## Sus scrofa Phosphatase domain containing paladin 1 (PALD1)

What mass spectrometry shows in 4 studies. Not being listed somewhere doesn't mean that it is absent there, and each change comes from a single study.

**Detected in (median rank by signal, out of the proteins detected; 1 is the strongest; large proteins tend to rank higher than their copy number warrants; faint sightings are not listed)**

* artery [rank 420 of 2100 (1 study)]
* oocytes [rank 710 of 1700 (1 study)]
* lung [rank 3300 of 6100 (1 study)]
* lung [rank 3000 of 4600 (1 study)]